# Interferon-induced protein with tetratricopeptide repeats 2 (Ifit2), Rattus norvegicus

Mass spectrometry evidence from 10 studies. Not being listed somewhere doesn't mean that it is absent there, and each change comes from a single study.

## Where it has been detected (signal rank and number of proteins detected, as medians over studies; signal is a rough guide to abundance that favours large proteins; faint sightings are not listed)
heart; rank 2500 of 6400 (3 studies, 2000 to 3700)
NR8383 cells; rank 2700 of 6000 (1 study)
glomerulus; rank 3600 of 6200 (1 study)
left ventricle; rank 3600 of 5400 (1 study)
spinal cord; rank 4600 of 7100 (1 study)

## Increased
LPS-induced septic shock vs saline control — left ventricle of heart of adult male Wistar rats — 3-fold (n=6)
NHE6 knockout vs wild type — hippocampus of 8.5-month-old male rats — 1.8-fold (n=7)
Tbx18 transduction vs GFP transduction — neonatal rat ventricular myocytes in culture — 2.9-fold (n=5)